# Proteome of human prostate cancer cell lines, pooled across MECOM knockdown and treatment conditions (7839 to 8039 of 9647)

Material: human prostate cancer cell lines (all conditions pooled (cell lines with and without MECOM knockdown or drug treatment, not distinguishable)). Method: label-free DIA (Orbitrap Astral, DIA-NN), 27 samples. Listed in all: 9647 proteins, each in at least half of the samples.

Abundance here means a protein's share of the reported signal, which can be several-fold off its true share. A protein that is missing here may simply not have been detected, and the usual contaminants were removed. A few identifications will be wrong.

| gene name | accession | name | share (ppm) | detected in |
| --- | --- | --- | --- | --- |
| SCARF2 | Q96GP6 | Scavenger receptor class F member 2 | 3.7 | 23/27 |
| FBXO46 | Q6PJ61 | F-box only protein 46 | 3.7 | 27/27 |
| SLC35F2 | Q8IXU6 | Solute carrier family 35 member F2 | 3.7 | 27/27 |
| STN1 | Q9H668 | CST complex subunit STN1 | 3.7 | 27/27 |
| IGSF3 | O75054 | Immunoglobulin superfamily member 3 | 3.7 | 27/27 |
| TCF19 | Q9Y242 | Transcription factor 19 | 3.7 | 27/27 |
| ING4 | Q9UNL4 | Inhibitor of growth protein 4 | 3.7 | 27/27 |
| CA12 | O43570 | Carbonic anhydrase 12 | 3.7 | 27/27 |
| YJU2B | P13994 | Probable splicing factor YJU2B | 3.7 | 27/27 |
| NEK3 | P51956 | Serine/threonine-protein kinase Nek3 | 3.7 | 26/27 |
| FUT1 | P19526 | Galactoside alpha-(1,2)-fucosyltransferase 1 | 3.7 | 27/27 |
| CYB5R4 | Q7L1T6 | Cytochrome b5 reductase 4 | 3.7 | 27/27 |
| EIF2AK1 | Q9BQI3 | Eukaryotic translation initiation factor 2-alpha kinase 1 | 3.7 | 27/27 |
| C12orf57 | Q99622 | Protein C10 | 3.7 | 27/27 |
| Q9UF83 | Q9UF83 | Uncharacterized protein DKFZp434B061 | 3.7 | 22/27 |
| LFNG | Q8NES3 | Beta-1,3-N-acetylglucosaminyltransferase lunatic fringe | 3.7 | 19/27 |
| TMEM260 | Q9NX78 | Protein O-mannosyl-transferase TMEM260 | 3.7 | 27/27 |
| COL12A1 | Q99715 | Collagen alpha-1(XII) chain | 3.7 | 26/27 |
| FBXO2 | Q9UK22 | F-box only protein 2 | 3.7 | 20/27 |
| DCLK1 | O15075 | Serine/threonine-protein kinase DCLK1 | 3.7 | 20/27 |
| PAM | P19021 | Peptidyl-glycine alpha-amidating monooxygenase | 3.7 | 20/27 |
| CCT6B | Q92526 | T-complex protein 1 subunit zeta-2 | 3.7 | 27/27 |
| SOCS6 | O14544 | Suppressor of cytokine signaling 6 | 3.7 | 27/27 |
| ZDHHC4 | Q9NPG8 | Palmitoyltransferase ZDHHC4 | 3.7 | 26/27 |
| RBL2 | Q08999 | Retinoblastoma-like protein 2 | 3.7 | 27/27 |
| MYL9 | P24844 | Myosin regulatory light polypeptide 9 | 3.7 | 18/27 |
| PPFIA3 | O75145 | Liprin-alpha-3 | 3.7 | 27/27 |
| TCEANC2 | Q96MN5 | Transcription elongation factor A N-terminal and central domain-containing protein 2 | 3.7 | 27/27 |
| ITFG2 | Q969R8 | KICSTOR complex protein ITFG2 | 3.7 | 27/27 |
| KATNIP | O60303 | Katanin-interacting protein | 3.7 | 27/27 |
| HELB | Q8NG08 | DNA helicase B | 3.7 | 27/27 |
| YY1AP1 | Q9H869 | YY1-associated protein 1 | 3.7 | 27/27 |
| CEP162 | Q5TB80 | Centrosomal protein of 162 kDa | 3.7 | 27/27 |
| ARL13B | Q3SXY8 | ADP-ribosylation factor-like protein 13B | 3.7 | 27/27 |
| GNG12 | Q9UBI6 | Guanine nucleotide-binding protein G(I)/G(S)/G(O) subunit gamma-12 | 3.7 | 23/27 |
| DTD2 | Q96FN9 | D-aminoacyl-tRNA deacylase 2 | 3.7 | 27/27 |
| FBXL8 | Q96CD0 | F-box/LRR-repeat protein 8 | 3.7 | 27/27 |
| PTPN14 | Q15678 | Tyrosine-protein phosphatase non-receptor type 14 | 3.7 | 27/27 |
| SYP | P08247 | Synaptophysin | 3.7 | 14/27 |
| MAML2 | Q8IZL2 | Mastermind-like protein 2 | 3.7 | 21/27 |
| TINF2 | Q9BSI4 | TERF1-interacting nuclear factor 2 | 3.7 | 27/27 |
| ITGB1BP1 | O14713 | Integrin beta-1-binding protein 1 | 3.6 | 27/27 |
| JAG1 | P78504 | Protein jagged-1 | 3.6 | 27/27 |
| ORAI1 | Q96D31 | Calcium release-activated calcium channel protein 1 | 3.6 | 27/27 |
| CLTCL1 | P53675 | Clathrin heavy chain 2 | 3.6 | 27/27 |
| ACADL | P28330 | Long-chain specific acyl-CoA dehydrogenase, mitochondrial | 3.6 | 22/27 |
| FHIP2B | Q86V87 | FHF complex subunit HOOK-interacting protein 2B | 3.6 | 27/27 |
| CA2 | P00918 | Carbonic anhydrase 2 | 3.6 | 22/27 |
| ZNF414 | Q96IQ9 | Zinc finger protein 414 | 3.6 | 27/27 |
| TOB2 | Q14106 | Protein Tob2 | 3.6 | 27/27 |
| SULT2B1 | O00204 | Sulfotransferase 2B1 | 3.6 | 24/27 |
| SLC35E2B | P0CK96 | Solute carrier family 35 member E2B | 3.6 | 27/27 |
| FCHSD2 | O94868 | F-BAR and double SH3 domains protein 2 | 3.6 | 27/27 |
| TOP1MT | Q969P6 | DNA topoisomerase I, mitochondrial | 3.6 | 27/27 |
| KIAA0513 | O60268 | Uncharacterized protein KIAA0513 | 3.6 | 23/27 |
| IKZF3 | Q9UKT9 | Zinc finger protein Aiolos | 3.6 | 16/27 |
| PER1 | O15534 | Period circadian protein homolog 1 | 3.6 | 27/27 |
| PGCKA1 | Q8IY42 | PDCD10 and GCKIII kinases-associated protein 1 | 3.6 | 16/27 |
| CENPO | Q9BU64 | Centromere protein O | 3.6 | 27/27 |
| LIN52 | Q52LA3 | Protein lin-52 homolog | 3.6 | 25/27 |
| RASA2 | Q15283 | Ras GTPase-activating protein 2 | 3.6 | 27/27 |
| WDR53 | Q7Z5U6 | WD repeat-containing protein 53 | 3.6 | 27/27 |
| MLH3 | Q9UHC1 | DNA mismatch repair protein Mlh3 | 3.6 | 27/27 |
| ZNF532 | Q9HCE3 | Zinc finger protein 532 | 3.6 | 25/27 |
| DCAF15 | Q66K64 | DDB1- and CUL4-associated factor 15 | 3.6 | 27/27 |
| SFR1 | Q86XK3 | Swi5-dependent recombination DNA repair protein 1 homolog | 3.6 | 27/27 |
| TSPAN31 | Q12999 | Tetraspanin-31 | 3.6 | 21/27 |
| MCAM | P43121 | Cell surface glycoprotein MUC18 | 3.6 | 18/27 |
| ARHGAP31 | Q2M1Z3 | Rho GTPase-activating protein 31 | 3.6 | 18/27 |
| CNKSR2 | Q8WXI2 | Connector enhancer of kinase suppressor of ras 2 | 3.6 | 21/27 |
| TNK2 | Q07912 | Activated CDC42 kinase 1 | 3.6 | 27/27 |
| ERVMER34-1 | Q9H9K5 | Endogenous retroviral envelope protein HEMO | 3.6 | 26/27 |
| UHMK1 | Q8TAS1 | Serine/threonine-protein kinase Kist | 3.6 | 27/27 |
| SEPTIN4 | O43236 | Septin-4 | 3.6 | 25/27 |
| STON2 | Q8WXE9 | Stonin-2 | 3.6 | 27/27 |
| PLA2G6 | O60733 | 85/88 kDa calcium-independent phospholipase A2 | 3.6 | 27/27 |
| CBX7 | O95931 | Chromobox protein homolog 7 | 3.6 | 27/27 |
| ODAD4 | Q96NG3 | Outer dynein arm-docking complex subunit 4 | 3.6 | 20/27 |
| PCDHA4 | Q9UN74 | Protocadherin alpha-4 | 3.6 | 27/27 |
| LSM11 | P83369 | U7 snRNA-associated Sm-like protein LSm11 | 3.6 | 27/27 |
| ZFP1 | Q6P2D0 | Zinc finger protein 1 homolog | 3.6 | 27/27 |
| TNFRSF18 | Q9Y5U5 | Tumor necrosis factor receptor superfamily member 18 | 3.6 | 20/27 |
| RALGAPA2 | Q2PPJ7 | Ral GTPase-activating protein subunit alpha-2 | 3.6 | 27/27 |
| RNF34 | Q969K3 | E3 ubiquitin-protein ligase RNF34 | 3.6 | 27/27 |
| CEP44 | Q9C0F1 | Centrosomal protein of 44 kDa | 3.6 | 27/27 |
| LZTS1 | Q9Y250 | Leucine zipper putative tumor suppressor 1 | 3.6 | 18/27 |
| N4BP2 | Q86UW6 | NEDD4-binding protein 2 | 3.5 | 27/27 |
| MED22 | Q15528 | Mediator of RNA polymerase II transcription subunit 22 | 3.5 | 26/27 |
| DGLUCY | Q7Z3D6 | D-glutamate cyclase, mitochondrial | 3.5 | 27/27 |
| TCHP | Q9BT92 | Trichoplein keratin filament-binding protein | 3.5 | 27/27 |
| ALKBH1 | Q13686 | Nucleic acid dioxygenase ALKBH1 | 3.5 | 27/27 |
| ZNF568 | Q3ZCX4 | Zinc finger protein 568 | 3.5 | 24/27 |
| FGF13 | Q92913 | Fibroblast growth factor 13 | 3.5 | 27/27 |
| INPP4B | O15327 | Inositol polyphosphate 4-phosphatase type II | 3.5 | 26/27 |
| IPPK | Q9H8X2 | Inositol-pentakisphosphate 2-kinase | 3.5 | 27/27 |
| DGKQ | P52824 | Diacylglycerol kinase theta | 3.5 | 27/27 |
| BBS1 | Q8NFJ9 | BBSome complex member BBS1 | 3.5 | 27/27 |
| LRP8 | Q14114 | Low-density lipoprotein receptor-related protein 8 | 3.5 | 27/27 |
| SYTL4 | Q96C24 | Synaptotagmin-like protein 4 | 3.5 | 27/27 |
| TBC1D32 | Q96NH3 | Protein broad-minded | 3.5 | 27/27 |
| PREX2 | Q70Z35 | Phosphatidylinositol 3,4,5-trisphosphate-dependent Rac exchanger 2 protein | 3.5 | 20/27 |
| ABTB2 | Q8N961 | Ankyrin repeat and BTB/POZ domain-containing protein 2 | 3.5 | 27/27 |
| ATP8B1 | O43520 | Phospholipid-transporting ATPase IC | 3.5 | 25/27 |
| SFMBT1 | Q9UHJ3 | Scm-like with four MBT domains protein 1 | 3.5 | 27/27 |
| CABLES2 | Q9BTV7 | CDK5 and ABL1 enzyme substrate 2 | 3.5 | 27/27 |
| ACACB | O00763 | Acetyl-CoA carboxylase 2 | 3.5 | 26/27 |
| EFCAB7 | A8K855 | EF-hand calcium-binding domain-containing protein 7 | 3.5 | 27/27 |
| EGFL7 | Q9UHF1 | Epidermal growth factor-like protein 7 | 3.5 | 20/27 |
| GPC4 | O75487 | Glypican-4 | 3.5 | 27/27 |
| COX7C | P15954 | Cytochrome c oxidase subunit 7C, mitochondrial | 3.5 | 17/27 |
| CD99L2 | Q8TCZ2 | CD99 antigen-like protein 2 | 3.5 | 27/27 |
| ARHGAP10 | A1A4S6 | Rho GTPase-activating protein 10 | 3.5 | 27/27 |
| ATP13A2 | Q9NQ11 | Polyamine-transporting ATPase 13A2 | 3.5 | 27/27 |
| PHF20 | Q9BVI0 | PHD finger protein 20 | 3.5 | 27/27 |
| EVL | Q9UI08 | Ena/VASP-like protein | 3.5 | 27/27 |
| KLF10 | Q13118 | Krueppel-like factor 10 | 3.5 | 27/27 |
| TRAF7 | Q6Q0C0 | E3 ubiquitin-protein ligase TRAF7 | 3.5 | 27/27 |
| ISG20 | Q96AZ6 | Interferon-stimulated gene 20 kDa protein | 3.5 | 19/27 |
| TMEM248 | Q9NWD8 | Transmembrane protein 248 | 3.5 | 27/27 |
| MAPK13 | O15264 | Mitogen-activated protein kinase 13 | 3.5 | 18/27 |
| ZNF669 | Q96BR6 | Zinc finger protein 669 | 3.5 | 27/27 |
| SLC2A13 | Q96QE2 | Proton myo-inositol cotransporter | 3.5 | 23/27 |
| ZBTB1 | Q9Y2K1 | Zinc finger and BTB domain-containing protein 1 | 3.5 | 27/27 |
| HOMER2 | Q9NSB8 | Homer protein homolog 2 | 3.5 | 27/27 |
| SLC6A9 | P48067 | Sodium- and chloride-dependent glycine transporter 1 | 3.5 | 27/27 |
| IFITM3 | Q01628 | Interferon-induced transmembrane protein 3 | 3.5 | 27/27 |
| ONECUT2 | O95948 | One cut domain family member 2 | 3.5 | 27/27 |
| GPATCH3 | Q96I76 | G patch domain-containing protein 3 | 3.5 | 27/27 |
| TICRR | Q7Z2Z1 | Treslin | 3.5 | 27/27 |
| MIER2 | Q8N344 | Mesoderm induction early response protein 2 | 3.5 | 27/27 |
| HECA | Q9UBI9 | Headcase protein homolog | 3.5 | 27/27 |
| ZNF114 | Q8NC26 | Zinc finger protein 114 | 3.5 | 19/27 |
| SLC7A2 | P52569 | Cationic amino acid transporter 2 | 3.5 | 25/27 |
| YIPF1 | Q9Y548 | Protein YIPF1 | 3.4 | 27/27 |
| B9D1 | Q9UPM9 | B9 domain-containing protein 1 | 3.4 | 20/27 |
| PLEKHG4 | Q58EX7 | Puratrophin-1 | 3.4 | 27/27 |
| DNAH6 | Q9C0G6 | Dynein axonemal heavy chain 6 | 3.4 | 23/27 |
| NCR3LG1 | Q68D85 | Natural cytotoxicity triggering receptor 3 ligand 1 | 3.4 | 27/27 |
| ESCO1 | Q5FWF5 | N-acetyltransferase ESCO1 | 3.4 | 27/27 |
| CYP2S1 | Q96SQ9 | Cytochrome P450 2S1 | 3.4 | 24/27 |
| DENND2B | P78524 | DENN domain-containing protein 2B | 3.4 | 27/27 |
| SLITRK5 | O94991 | SLIT and NTRK-like protein 5 | 3.4 | 27/27 |
| MBTPS1 | Q14703 | Membrane-bound transcription factor site-1 protease | 3.4 | 27/27 |
| MATK | P42679 | Megakaryocyte-associated tyrosine-protein kinase | 3.4 | 18/27 |
| SGO2 | Q562F6 | Shugoshin 2 | 3.4 | 27/27 |
| MLKL | Q8NB16 | Mixed lineage kinase domain-like protein | 3.4 | 23/27 |
| ATL1 | Q8WXF7 | Atlastin-1 | 3.4 | 23/27 |
| TMEM242 | Q9NWH2 | Transmembrane protein 242 | 3.4 | 26/27 |
| DBF4 | Q9UBU7 | Protein DBF4 homolog A | 3.4 | 27/27 |
| ZBED5 | Q49AG3 | Zinc finger BED domain-containing protein 5 | 3.4 | 27/27 |
| MANEAL | Q5VSG8 | Glycoprotein endo-alpha-1,2-mannosidase-like protein | 3.4 | 27/27 |
| NPHP4 | O75161 | Nephrocystin-4 | 3.4 | 27/27 |
| ZNF654 | Q8IZM8 | Zinc finger protein 654 | 3.4 | 27/27 |
| SLC9A8 | Q9Y2E8 | Sodium/hydrogen exchanger 8 | 3.4 | 25/27 |
| EFHD1 | Q9BUP0 | EF-hand domain-containing protein D1 | 3.4 | 21/27 |
| LGALS7 | P47929 | Galectin-7 | 3.4 | 16/27 |
| TMEM143 | Q96AN5 | Transmembrane protein 143 | 3.4 | 27/27 |
| RHBDD3 | Q9Y3P4 | Rhomboid domain-containing protein 3 | 3.4 | 27/27 |
| VLDLR | P98155 | Very low-density lipoprotein receptor | 3.4 | 27/27 |
| TPGS1 | Q6ZTW0 | Tubulin polyglutamylase complex subunit 1 | 3.4 | 27/27 |
| FMNL1 | O95466 | Formin-like protein 1 | 3.4 | 18/27 |
| HSP90AA4P | Q58FG1 | Putative heat shock protein HSP 90-alpha A4 | 3.4 | 27/27 |
| ARHGEF10L | Q9HCE6 | Rho guanine nucleotide exchange factor 10-like protein | 3.4 | 27/27 |
| ANKRD16 | Q6P6B7 | Ankyrin repeat domain-containing protein 16 | 3.4 | 27/27 |
| GRK5 | P34947 | G protein-coupled receptor kinase 5 | 3.4 | 19/27 |
| MEX3B | Q6ZN04 | RNA-binding protein MEX3B | 3.4 | 25/27 |
| NMRK1 | Q9NWW6 | Nicotinamide riboside kinase 1 | 3.4 | 25/27 |
| FAM219A | Q8IW50 | Protein FAM219A | 3.4 | 27/27 |
| CRPPA | A4D126 | D-ribitol-5-phosphate cytidylyltransferase | 3.4 | 21/27 |
| MDK | P21741 | Midkine | 3.4 | 25/27 |
| TAF8 | Q7Z7C8 | Transcription initiation factor TFIID subunit 8 | 3.4 | 27/27 |
| PGAP1 | Q75T13 | GPI inositol-deacylase | 3.4 | 23/27 |
| CEND1 | Q8N111 | Cell cycle exit and neuronal differentiation protein 1 | 3.4 | 27/27 |
| TRIM37 | O94972 | E3 ubiquitin-protein ligase TRIM37 | 3.4 | 27/27 |
| DACH1 | Q9UI36 | Dachshund homolog 1 | 3.4 | 25/27 |
| TNFAIP8 | O95379 | Tumor necrosis factor alpha-induced protein 8 | 3.4 | 25/27 |
| IRX4 | P78413 | Iroquois-class homeodomain protein IRX-4 | 3.4 | 26/27 |
| AP5B1 | Q2VPB7 | AP-5 complex subunit beta-1 | 3.4 | 27/27 |
| NFIL3 | Q16649 | Nuclear factor interleukin-3-regulated protein | 3.4 | 23/27 |
| KPTN | Q9Y664 | KICSTOR complex protein kaptin | 3.4 | 27/27 |
| CEP120 | Q8N960 | Centrosomal protein of 120 kDa | 3.3 | 27/27 |
| NCALD | P61601 | Neurocalcin-delta | 3.3 | 18/27 |
| KLHL8 | Q9P2G9 | Kelch-like protein 8 | 3.3 | 27/27 |
| CLK4 | Q9HAZ1 | Dual specificity protein kinase CLK4 | 3.3 | 27/27 |
| MORC4 | Q8TE76 | MORC family CW-type zinc finger protein 4 | 3.3 | 27/27 |
| MSANTD4 | Q8NCY6 | Myb/SANT-like DNA-binding domain-containing protein 4 | 3.3 | 26/27 |
| RASSF7 | Q02833 | Ras association domain-containing protein 7 | 3.3 | 27/27 |
| CDC42SE1 | Q9NRR8 | CDC42 small effector protein 1 | 3.3 | 23/27 |
| ZFYVE1 | Q9HBF4 | Zinc finger FYVE domain-containing protein 1 | 3.3 | 27/27 |
| IMMP1L | Q96LU5 | Mitochondrial inner membrane protease subunit 1 | 3.3 | 27/27 |
| ZNF664 | Q8N3J9 | Zinc finger protein 664 | 3.3 | 27/27 |
| GTF3A | Q92664 | Transcription factor IIIA | 3.3 | 27/27 |
| APPBP2 | Q92624 | Amyloid protein-binding protein 2 | 3.3 | 27/27 |
| ANKRD12 | Q6UB98 | Ankyrin repeat domain-containing protein 12 | 3.3 | 27/27 |
| DPY30 | Q9C005 | Protein dpy-30 homolog | 3.3 | 27/27 |
| ZSCAN26 | Q16670 | Zinc finger and SCAN domain-containing protein 26 | 3.3 | 26/27 |
| CNEP1R1 | Q8N9A8 | Nuclear envelope phosphatase-regulatory subunit 1 | 3.3 | 26/27 |
| TMEM132A | Q24JP5 | Transmembrane protein 132A | 3.3 | 27/27 |
| B4GALT5 | O43286 | Beta-1,4-galactosyltransferase 5 | 3.3 | 26/27 |
| TNS2 | Q63HR2 | Tensin-2 | 3.3 | 27/27 |
| FAM171A2 | A8MVW0 | Protein FAM171A2 | 3.3 | 27/27 |